**Multifunctional fusion protein (ALDH4A1) in Equus caballus [A0A9L0TI01]**

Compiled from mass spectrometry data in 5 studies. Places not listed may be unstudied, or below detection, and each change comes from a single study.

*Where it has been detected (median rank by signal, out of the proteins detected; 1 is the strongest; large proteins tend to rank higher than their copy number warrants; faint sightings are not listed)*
  right ventricle — rank 310 of 4600 (1 study)
  right atrium — rank 300 of 3900 (2 studies, 280 to 310)
  left ventricle — rank 290 of 3600 (2 studies, 260 to 310)
  left atrium — rank 340 of 3100 (3 studies, 290 to 340)
  deep digital flexor tendon — rank 1800 of 3900 (1 study)
  myofibroblasts — rank 1600 of 3200 (1 study)
  common digital extensor tendon — rank 2000 of 3800 (1 study)
  superficial digital flexor tendon — rank 2200 of 4600 (1 study)